# Tatdn1 (Deoxyribonuclease TATDN1) in Rattus norvegicus

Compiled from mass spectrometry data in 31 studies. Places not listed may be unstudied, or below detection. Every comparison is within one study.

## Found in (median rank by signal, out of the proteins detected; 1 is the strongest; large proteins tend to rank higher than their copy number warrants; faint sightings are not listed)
• heart primordium — no. 2200 of 7200 (1 study)
• right ventricle — no. 2300 of 5300 (1 study)
• heart left ventricle — no. 1800 of 3300 (2 studies, 1400 to 2300)
• left ventricle — no. 2400 of 5400 (1 study)
• INS-1 cells — no. 2300 of 5000 (1 study)
• heart — no. 2200 of 4600 (5 studies, 1100 to 2800)
• neurointermediate lobe of pituitary — no. 2800 of 7400 (2 studies, 2700 to 3000)
• frontal cortex — no. 2400 of 4800 (1 study)
• primitive heart tube — no. 3100 of 7100 (1 study)
• liver — no. 2300 of 3700 (7 studies, 310 to 2600)
• kidney — no. 3400 of 7600 (2 studies, 3300 to 3400)
• right atrium — no. 3000 of 5700 (1 study)
• cardiomyocytes — no. 2900 of 5500 (1 study)
• left atrium — no. 3000 of 5600 (1 study)
• spinal cord — no. 3400 of 6700 (2 studies, 3000 to 3700)
• cultured neuronal cells — no. 3400 of 6300 (1 study)
• NR8383 cells — no. 4100 of 6000 (1 study)
• bone marrow mesenchymal stromal cells — no. 4700 of 7300 (1 study)
• hippocampus — no. 5200 of 8000 (3 studies, 2500 to 5500)
• INS-1E cells — no. 6400 of 10000 (1 study)

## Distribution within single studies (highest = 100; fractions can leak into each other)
• fractions of INS-1E cells: cytoplasm 100, whole 22, membranes 5

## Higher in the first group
• membrane-enriched fraction of rat L6 myoblast cell line differentiated into myotubes; 7-day myotubes vs undifferentiated myoblasts: 1.5× (n=3)

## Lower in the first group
• frontal cortex of 30-week-old rats; spontaneously hypertensive vs Wistar Kyoto rats, both 30 weeks old: 1.5× (n=4)

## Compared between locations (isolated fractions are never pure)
• Rattus norvegicus INS-1E cells; cytoplasm vs total lysate: 3.2× higher (n=3)
• heart tissue of rats; left atrium vs left ventricle: 1.7× lower (n=3)
• heart tissue of rats; right atrium vs right ventricle: 1.9× lower (n=3)